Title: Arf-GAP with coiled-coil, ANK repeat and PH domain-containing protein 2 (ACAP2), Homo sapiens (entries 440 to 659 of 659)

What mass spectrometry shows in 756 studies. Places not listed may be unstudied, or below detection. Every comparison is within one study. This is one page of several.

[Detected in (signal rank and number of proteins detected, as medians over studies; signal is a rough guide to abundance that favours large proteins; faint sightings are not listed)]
SD-1 cells  #3300 of 5700 (1 study)
Huh7 cells (Homo sapiens with SARS coronavirus)  #3500 of 6500 (1 study)
SK-MEL-147 cells  #3900 of 8000 (1 study)
neural progenitor cells  #3800 of 7500 (2 studies, 3800 to 3900)
pancreas  #3500 of 6300 (2 studies, 3300 to 3700)
sperm  #3600 of 6800 (2 studies, 2400 to 4900)
kidney endothelial cells  #4100 of 8500 (1 study)
OVCAR-3 cells  #4100 of 8700 (2 studies, 3900 to 4300)
U-87 MG cells  #3900 of 7900 (2 studies, 3100 to 4700)
cerebral organoids  #3800 of 7300 (2 studies, 3700 to 3900)
differentiated neural progenitor cells  #3400 of 5900 (1 study)
MD55A3 cells  #3900 of 7700 (1 study)
SH-SY5Y cells  #4000 of 8000 (10 studies, middle half 3300 to 4600)
KCNR cells  #4200 of 8700 (1 study)
LM3 cells  #3300 of 5300 (1 study)
NCI-H2030 cells  #3600 of 6200 (1 study)
JHOC-5 cells  #3800 of 6900 (2 studies, 3400 to 4100)
AC16 cells (Homo sapiens with Severe acute respiratory syndrome coronavirus 2)  #3000 of 4400 (1 study)
bronchial epithelial cells  #3400 of 5500 (1 study)
ES-2 cells  #3200 of 4800 (1 study)
HMC3 cells  #4100 of 8100 (2 studies, 3400 to 4800)
U2OS cells  #3900 of 7000 (8 studies, middle half 3500 to 4000)
enteroids  #3700 of 6300 (1 study)
exocrine pancreas parenchyma  #3600 of 5900 (1 study)
RCC4 cells  #3700 of 6300 (1 study)
SKOV3-IP1 cells  #3700 of 6300 (1 study)
DU145 cells  #3600 of 6000 (1 study)
iPSC-derived neurons  #4300 of 8200 (2 studies, 4100 to 4400)
iPSC-derived endothelial cells  #3900 of 6700 (1 study)
Flp-In T-REx 293 cells  #4300 of 8300 (1 study)
pancreatic stroma  #3500 of 5300 (1 study)
H4 cells  #3400 of 5100 (1 study)
A549 cells  #4100 of 7300 (17 studies, middle half 3100 to 4300)
craniopharyngioma  #3500 of 5300 (1 study)
induced neurons  #4200 of 7600 (3 studies, 3600 to 5300)
hippocampal graft (Homo sapiens with Mus musculus)  #4200 of 7600 (1 study)
iPSC-derived neural cells  #4400 of 8300 (1 study)
adrenal gland  #4000 of 6900 (2 studies, 2900 to 5100)
HepG2 cells  #4400 of 8200 (7 studies, 2200 to 5800)
IGROV1 cells  #3500 of 5200 (1 study)
SK-MEL-2 cells  #3900 of 6600 (1 study)
HUVEC-CS cells  #3700 of 5900 (1 study)
Capan-2 cells  #3400 of 4900 (1 study)
Huh7 cells  #4300 of 7600 (7 studies, 3000 to 5200)
bronchial epithelial cells (Homo sapiens with Severe acute respiratory syndrome coronavirus 2)  #3600 of 5400 (1 study)
iPSC-derived cardiomyocytes  #4500 of 8600 (2 studies, 3900 to 5200)
IMR-90 cells  #4200 of 7500 (1 study)
HEK293T cells (Homo sapiens with Severe acute respiratory syndrome coronavirus 2)  #3600 of 5200 (1 study)
umbilical vein endothelial cells  #3600 of 5200 (3 studies, 1100 to 4300)
low-grade serous ovarian carcinoma cell lines  #3700 of 5500 (1 study)
induced hepatocytes  #3800 of 5900 (1 study)
JeKo-1 cells  #3700 of 5500 (1 study)
RS4;11 cells  #3800 of 5800 (1 study)
SNU-423 cells  #4100 of 6600 (1 study)
choroid plexus organoids  #4000 of 6300 (1 study)
hESC-derived organoids  #4300 of 7200 (1 study)
hepatic stellate cells  #4100 of 6400 (1 study)
QBI-293 cells  #4300 of 7000 (1 study)
D283 Med cells  #5000 of 9600 (1 study)
A375R cells  #3900 of 5600 (1 study)
ME-1 cells  #3900 of 5800 (1 study)
colon organoids  #4500 of 7500 (1 study)
VCaP cells  #4500 of 7100 (1 study)
cholangiocytes  #4600 of 7500 (1 study)
Hep3B2.1-7 cells  #4300 of 6600 (1 study)
jejunal mucosa  #4300 of 6400 (1 study)
H460 cells  #4300 of 6500 (1 study)
iPSC-derived cardiac cells  #4400 of 6800 (1 study)
SU.86.86 cells  #4900 of 7900 (1 study)
Flp-In 293 cells  #4900 of 7700 (1 study)
iPSC-derived midbrain progenitor cells  #4600 of 6700 (1 study)
cardiac organoids  #4600 of 6600 (1 study)
293T cells (Homo sapiens with Severe acute respiratory syndrome coronavirus 2)  #5100 of 7600 (1 study)
293T cells  #5100 of 7600 (1 study)
Huh7 cells (Homo sapiens with Severe acute respiratory syndrome coronavirus 2)  #5100 of 7600 (1 study)
HEK293 Flp-In cells  #5600 of 8400 (1 study)
iPSC-derived dopaminergic neurons  #5900 of 8800 (1 study)
T-REx-293 cells  #6000 of 8900 (1 study)

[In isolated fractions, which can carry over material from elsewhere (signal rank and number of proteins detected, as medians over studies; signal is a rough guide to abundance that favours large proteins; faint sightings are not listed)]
BxPC-3 cells, culture medium  #210 of 2600 (1 study)
plasma cells, cell surface  #320 of 3500 (1 study)
neutrophils, cytosol  #430 of 1500 (1 study)
fibroblasts, cytosol (Homo sapiens with Murine respirovirus)  #1000 of 5900 (1 study)
fibroblasts, cytosol  #1000 of 6100 (1 study)
iPSC-derived cardiac fibroblast matrix, decellularized extracellular matrix  #1200 of 5700 (1 study)
K562 cells, NP-40-soluble fraction  #1200 of 5400 (1 study)
fibroblasts, organelles (Homo sapiens with Murine respirovirus)  #1600 of 6700 (1 study)
Jurkat cells, extracellular vesicles  #1300 of 4600 (1 study)
fibroblasts, organelles  #1700 of 6700 (1 study)
foreskin fibroblasts, cytoplasm  #1600 of 5900 (1 study)
HBEC34-KT cells, culture medium  #1500 of 5000 (1 study)
angular gyrus, sarkosyl-insoluble fraction  #2100 of 7500 (1 study)

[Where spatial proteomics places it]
cytosol (UniProt gives cell membrane and endosome membrane)  HEK293 cells, SGBS preadipocytes

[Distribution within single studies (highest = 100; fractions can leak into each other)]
thyroid cancer cells 100, haematopoietic and lymphoid cancer cell lines 91, pleura cancer cell lines 88, skin cancer cell lines 73, down to bone cancer cell lines 35
HCC1937 cells 100, SK-BR-3 cells 83, LCC2 cells 75, HCC70 cells 66, down to BT-549 cells 47
T47D cells 100, HCC1143 cells 56, BT-20 cells 55, HCC1419 cells 50, down to SUM149PT cells 33
Kupffer cells 100, liver sinusoidal endothelial cells 28, hepatic stellate cells 21
foreskin fibroblasts 100, induced pluripotent stem cells 52, embryoid bodies 50
RKO cells 100, induced pluripotent stem cells 59, HT-29 cells 50
OCI-AML2 cells 100, ML-2 cells 88, KG-1 cells 65, THP-1 cells 63, down to ME-1 cells 19
G-361 cells 100, SH-4 cells 96, RPMI-7951 cells 91, SK-MEL-3 cells 63, down to A375 cells 44
COG-LL-355h cells 100, COG-LL-394h cells 90, TALL-104 cells 81, MHH-CALL-4 cells 70, down to ALL-PO cells 29
MHH-CALL-3 cells 100, Kasumi-2 cells 95, COG-LL-319h cells 74, NALL-1 cells 67, down to ALL-PO cells 12
COR-L24 cells 100, TT cells 20, KYSE-270 cells 20, SU.86.86 cells 6
CAL-33 cells 100, Jurkat cells 69, SK-N-AS cells 50, HEK293T cells 32
SNU-387 cells 100, HuH-1 cells 79, Huh7 cells 70, PH5CH hepatocytes 68, down to HuH-6 cells 24
SNU-387 cells 100, HuH-1 cells 80, Huh7 cells 70, PH5CH cells 68, down to Huh-6 cells 24
fractions of neural stem cells: cytosol 100, whole 95, nucleus 23
NOMO-1 cells 100, MOLM-16 cells 32, K562 cells 22

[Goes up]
human acute myeloid leukaemia cells | TGS1 knockdown vs control shRNA | 1.9× (n=3)
primary normal human bronchial epithelial cells (NHBE) grown in culture | DZNep vs vehicle, mock-infected | 1.6× (n=6)
human Calu-3 cells | SARS-CoV-2 infection (24 h) vs mock | 1.7× (n=3)
engineered cardiac microtissues from human embryonic stem cell-derived cardiomyocytes and fibroblasts | hESC-macrophage engraftment vs no macrophages, day 14 | 3.6× (n=9)
differentiated epithelial cells of human colon organoids grown in vitro vs stem cells of human colon organoids grown in vitro | differentiated cells vs stem cells | 1.8× (n=3)
human Daoy medulloblastoma cells | LIN28B siRNA vs non-targeting control siRNA | 1.6× (n=3)
patient-derived GNS166 glioma stem cells cultured as adherent neural stem cell cultures | 5 µM FRB44 vs untreated | 1.5× (n=4)
patient-derived GNS166 glioma stem cells cultured as adherent neural stem cell cultures | 5 µM FRB56 vs untreated | 1.6× (n=4)
human HCC827 lung adenocarcinoma cells | gefitinib-resistant HCC827/GR vs parental HCC827 | 1.7× (n=3)
proliferative early-passage human IMR90 lung fibroblasts | Inflachromene (5 days) vs untreated | 1.6× (n=3)
human jejunal enteroids derived from adult stem cells | apical-out suspension culture vs Matrigel culture, both in differentiation medium for 6 days | 2.2× (n=4)
human KGN granulosa tumor cells | 50 µM forskolin (24 h) vs ethanol solvent control | 1.5× (n=3)
early-stage non-small cell lung cancer tumours | squamous cell carcinoma vs adenocarcinoma | 1.6× (n=32)
primary non-small cell lung tumours from patients | squamous cell carcinoma vs adenocarcinoma | 2.3× (n=24)
human MCF7 breast cancer cells | long-term estrogen deprivation vs parental regular medium | 1.5× (n=3)
human MDA-MB-231 breast cancer cells | palbociclib (7 days) vs DMSO, in serum-containing medium | 1.4× (n=2)
human MDA-MB-231 breast cancer cells | palbociclib (7 days) vs DMSO, serum-free medium for the last 24 h | 1.4× (n=3)
human MDA-MB-231 breast cancer cells vs human MCF-10A breast epithelial cells | MDA-MB-231 triple-negative breast cancer cells vs non-tumorigenic MCF-10A cells | 1.8× (n=9)
extracellular vesicles secreted by human MOLM-14 acute myeloid leukemia cells | 100 nM crenolanib vs DMSO control | 1.3× (n=3)
pancreatic cells differentiated in vitro from human embryonic stem cell line HUES8 | day 59 duct-like organoids vs day 13 pancreatic progenitors | 1.6× (n=3)
human PC3 prostate cancer cells vs human RWPE-1 benign prostate epithelial cells | PC3 prostate cancer cells vs benign RWPE-1 cells, both in MEM | 1.6× (n=3)
human ReNcell neural stem cells differentiated into neurons | day 8 vs day 0 of neuronal induction, 2D culture | 1.3× (n=2)
human ReNcell neural stem cells differentiated into neurons | day 18 vs day 0 of neuronal induction, 2D culture | 1.4× (n=2)
human RPE1 cells arrested in G1 with palbociclib | palbociclib 6 days vs 2 days | 1.3× (n=3)
human RPE1 cells arrested in G1 with palbociclib | palbociclib alone (enlarged) vs palbociclib plus Torin1 for 6 days | 1.3× (n=3)
human SH-SY5Y neuroblastoma cells | FT671 vs DMSO, undifferentiated | 2.3× (n=3)
full-thickness skin biopsies from leg wounds of healthy older adults | 2 days after wounding vs 1 day after wounding | 1.5× (n=14)
full-thickness skin biopsies from leg wounds of healthy older adults | 7 days after wounding vs 1 day after wounding | 1.5× (n=14)
sonicate fluid from arthroplasty components removed at revision surgery from people | periprosthetic joint infection vs non-infectious arthroplasty failure | 5.2× (n=24)
human U937 promonocytic cells | prostratin vs untreated | 1.3× (n=3)

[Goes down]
primary B cells isolated from human peripheral blood and cultured | EBV infection (2 days) vs uninfected | 1.7× (n=3)
primary B cells isolated from human peripheral blood and cultured | EBV infection (4 days) vs uninfected | 2.4× (n=3)
primary B cells isolated from human peripheral blood and cultured | EBV infection (7 days) vs uninfected | 2.5× (n=3)
primary B cells isolated from human peripheral blood and cultured | EBV infection (14 days) vs uninfected | 2.3× (n=3)
primary B cells isolated from human peripheral blood and cultured | EBV infection (28 days) vs uninfected | 2.3× (n=3)
primary chronic lymphocytic leukemia B cells from peripheral blood of patients, cultured ex vivo | 96 h after BCR stimulation vs before stimulation | 1.7× (n=6)
frontal cortex tissue homogenates from human donors | Alzheimer's disease (Braak 4-6) vs non-demented controls (Braak 0-3) | 1.6× (n=30)
frontal cortex tissue homogenates from human donors | cerebral amyloid angiopathy vs non-demented controls (Braak 0-3) | 2× (n=5)
human HCT116 colon cancer cells | 40 µM berberine vs DMSO control | quantified only in control (n=3, technical repeats)
human HEK293 cells | FLAG-UPF3A overexpression vs wild type | quantified only in wild type (n=4)
induced hepatocytes differentiated from human iPSCs in culture vs human induced pluripotent stem cells | induced hepatocytes vs iPSCs, both control | 1.6× (n=5)
H9 human embryonic stem cells differentiating into induced neurons by NGN2 induction | day 12 vs day 0 of neuronal differentiation | 1.4× (n=2)
human induced pluripotent stem cells 201B7 vs human dermal fibroblasts HDF1388 in culture | iPSC 201B7 vs parental dermal fibroblasts | 1.9× (n=3)
human KOLF2.1J iPSCs differentiated into neurons in culture | day 7 of neuronal differentiation vs undifferentiated iPSCs | 2.8× (n=5)
human KOLF2.1J iPSCs differentiated into neurons in culture | day 10 of neuronal differentiation vs undifferentiated iPSCs | 3.3× (n=5)
human KOLF2.1J iPSCs differentiated into neurons in culture | day 14 of neuronal differentiation vs undifferentiated iPSCs | 2.4× (n=5)
human KOLF2.1J iPSCs differentiated into neurons in culture | day 21 of neuronal differentiation vs undifferentiated iPSCs | 3.2× (n=5)
human KOLF2.1J iPSCs differentiated into neurons in culture | day 28 of neuronal differentiation vs undifferentiated iPSCs | 2.5× (n=5)
human Ff-I01 iPSCs differentiated into hepatocyte-like cells in 2D culture | day 7 of differentiation vs day 0 iPSCs | 2.7× (n=3)
human Ff-I01 iPSCs differentiated into hepatocyte-like cells in 2D culture | day 9 of differentiation vs day 0 iPSCs | 2.8× (n=3)
human Ff-I01 iPSCs differentiated into hepatocyte-like cells in 2D culture | day 11 of differentiation vs day 0 iPSCs | 3.3× (n=3)
human Ff-I01 iPSCs differentiated into hepatocyte-like cells in 2D culture | day 13 of differentiation vs day 0 iPSCs | 3.3× (n=3); this study has 2 more such comparisons
human K029A melanoma cells | chronic BRAF-inhibitor resistant vs parental, both DMSO-treated | 2.4× (n=3)
immortalized human KM155C25 skeletal muscle satellite cells | differentiation day 4 (96 h) vs proliferating myoblasts (day -1) | 1.4× (n=3)
human LUHMES cells differentiated towards neurons in culture | day 15 of differentiation vs day 0, wild type | 2× (n=3)
Mel-167 circulating melanoma tumor cell line with doxycycline-inducible CTTN shRNA | doxycycline-induced CTTN knockdown vs uninduced | 1.5× (n=3)
primary human myotubes differentiated in culture from skeletal muscle myoblasts in serum-free medium | day 10 vs day 1 of differentiation, without IGF1 | 1.6× (n=4)
neutrophil extracellular traps released by human blood neutrophils | PAR2 agonist AC 264613 (100 µM, 3 h) vs untreated | 66× (n=3)
human PaTu-8902 pancreatic cancer cells | 500 nM brequinar (7 days) vs DMSO | 1.4× (n=3)
human PaTu-8902 pancreatic cancer cells | 5 uM brequinar (7 days) vs DMSO | 1.4× (n=3)
human PC-3 prostate cancer cells | long-term zinc treatment vs untreated | 2.6× (n=3)
in vitro differentiated human SGBS adipocytes | 10 µM TBBPA vs DMSO (8 days) | 1.6× (n=4)
in vitro differentiated human SGBS adipocytes | 10 µM TCBPA vs DMSO (8 days) | 1.5× (n=4)
human SUM159 breast cancer cells | MZ1-resistant vs parental | 1.5× (n=4)
in vitro stimulated primary human T cells | chronic vs acute stimulation at day 6 | 2× (n=3)

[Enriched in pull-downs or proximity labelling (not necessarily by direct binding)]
co-immunoprecipitates from transfected human cells | IL-23alpha co-IP vs empty vector, both UV-irradiated | 2.7× (n=3)
pull-downs from human HBL-1 DLBCL cells | anti-BCL7A pull-down vs IgG pull-down, cells with wild-type BCL7A | quantified only in BCL7A WT (n=2)
streptavidin pull-downs of APEX2-labelled proteins from doxycycline-induced human HEK293T cells expressing APEX2 fusion constructs | wild-type TTP-APEX2 pull-down vs GFP-APEX2 control | 2.8× (n=3)
anti-FLAG pull-downs from human HEK293T cells co-expressing Tri1 residues 1-128-Strep | FLAG-TRAF7 WD40 pull-down vs empty FLAG vector, with Tri1 1-128-Strep co-expressed | 680× (n=3)
anti-FLAG pull-downs from mitochondria of human HEK293T cells | TOMM22-FLAG pull-down vs empty vector pull-down | 4.3× (n=4)
anti-rabbit IgG and antibody pull-downs from human PC-3M prostate cancer cells | anti-KMT9α pull-down vs rabbit IgG | quantified only in KMT9α IP (n=3)

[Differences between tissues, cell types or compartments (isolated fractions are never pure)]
Homo sapiens | primary adipocytes vs stromal vascular fraction | 2.5× lower (n=7)
Homo sapiens CD4+ T cells | nucleus vs cytosol, resting cells | 5.2× lower (n=3)
Homo sapiens CD4+ T cells | membrane/organelle fraction vs cytosol, resting cells | 3.7× lower (n=3)
Homo sapiens | fibroblasts vs iPSCs | 1.8× higher (n=3)
Homo sapiens | foreskin fibroblasts vs H9 embryonic stem cells | 1.6× higher (n=3)
Homo sapiens | foreskin fibroblasts vs HS980 embryonic stem cells | 1.3× higher (n=3)
Homo sapiens HEK293F cells | nuclear fraction vs cytoplasmic fraction | 2.2× lower (n=4)
human HEK293T cells expressing cleavable epitope-tagged REEP5 | microsomes vs cell lysate | 1.6× lower (n=3)
Homo sapiens | HepG2 cells vs PH5CH hepatocytes | 2.3× lower (n=3)
Homo sapiens | HLE cells vs PH5CH hepatocytes | 1.8× lower (n=3)
Homo sapiens | low-density vs normal-density neutrophils, both from G-CSF-treated donors | 2.4× lower (n=6)
Homo sapiens | low-density vs normal-density neutrophils, both after surgery | 2.2× lower (n=4)
Homo sapiens | monocytes vs CD8+ T cells | 1.7× higher (n=4)
human neural stem cells | nucleus vs whole cell input | 3.5× lower (n=4)
human neural stem cells | nucleus vs cytosol | 4.2× lower (n=4)
Homo sapiens | PC3 vs 22RV1 cells, both vehicle controls in full medium | 2.3× higher (n=2)
Homo sapiens | RKO cells vs iPSCs | 1.7× higher (n=3)

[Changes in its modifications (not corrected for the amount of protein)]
S378 phosphorylation (Q15057): washed blood platelets from healthy adult volunteers | CRP-XL (10 µg/ml, 5 min) vs resting | 1.4× lower (n=5)
S379 phosphorylation (Q15057): human cardiac myocytes (HCM) in culture | 10% serum (10 min) vs untreated | 29× lower (n=4)
S384 phosphorylation (Q15057): washed blood platelets from healthy adult volunteers | CRP-XL (10 µg/ml, 5 min) vs resting | 1.3× lower (n=5)
S384 phosphorylation (Q15057): human OVCAR5 ovarian cancer cells | cisplatin for 24 h vs untreated, V5-CT45 cells | 9.2× higher (n=4)
S384 phosphorylation (Q15057): human PANC-1 pancreatic carcinoma cells | vvDD-IL2 vaccinia virus infection vs mock | 1.7× higher (n=4)
S384 phosphorylation (Q15057): human retinal pigment epithelial cells | USP7 inhibitor (4 h) vs untreated | 1.6× lower (n=2)
S384 phosphorylation (Q15057): human retinal pigment epithelial cells | okadaic acid vs untreated | 1.4× higher (n=3)
S384 phosphorylation (Q15057): differentiated human SGBS adipocytes at day 12 | 2 µM rosiglitazone vs solvent control | 1.6× higher (n=4)
S384+S387 phosphorylation (Q15057): human PC3 prostate cancer cells | 10 µM KBU2046 (4 h) vs vehicle | 1.5× higher (n=3)
S387 phosphorylation (Q15057): human PANC-1 pancreatic carcinoma cells | vvDD-IL2 vaccinia virus infection vs mock | 1.3× higher (n=4)
S521 phosphorylation (Q15057): human HepG2 cells | 10% serum (10 min) vs untreated | 1.6× lower (n=4)
S521 phosphorylation (Q15057): human OVCAR5 ovarian cancer cells | cisplatin for 24 h vs untreated, V5 control cells | 2.2× lower (n=4)
S521 phosphorylation (Q15057): human OVCAR5 ovarian cancer cells | cisplatin for 24 h vs untreated, V5-CT45 cells | 2.8× lower (n=4)
S521 phosphorylation (Q15057): differentiated human SGBS adipocytes at day 12 vs human SGBS preadipocytes | differentiated adipocytes (solvent) vs preadipocytes | 12× lower (n=4)
S581 phosphorylation (Q15057): human Jurkat T cells | activation for 6 h vs unstimulated | 2.7× lower (n=3)
S581 phosphorylation (Q15057): human Jurkat T cells | activation for 18 h vs unstimulated | 3.6× lower (n=3)
S584 phosphorylation (Q15057): human Jurkat T cells | activation for 6 h vs unstimulated | 4.1× lower (n=3)
S584 phosphorylation (Q15057): human Jurkat T cells | activation for 18 h vs unstimulated | 4.2× lower (n=3)
S775 phosphorylation (Q15057): human cardiac myocytes (HCM) in culture | 10% serum (10 min) vs untreated | 2.3× lower (n=4)
S775 phosphorylation (Q15057): human OVCAR5 ovarian cancer cells | cisplatin for 24 h vs untreated, V5-CT45 cells | 2.3× lower (n=4)
T244 phosphorylation (Q15057): human D425 medulloblastoma cells | bFGF (50 ng/ml, 5 min) vs PBS, both with Prostetin pretreatment | 1.5× lower (n=3)
T244 phosphorylation (Q15057): human D425 medulloblastoma cells | Prostetin (250 nM, 1 h) vs DMSO, both stimulated with bFGF | 1.4× lower (n=3)
T579 phosphorylation (Q15057): human Jurkat T cells | activation for 18 h vs unstimulated | 4.5× lower (n=3)
Y364 phosphotyrosine (Q15057): human TMD8 lymphoma cells expressing BTK | BTK L528W vs wild-type BTK, both DMSO-treated | 2× lower (n=2)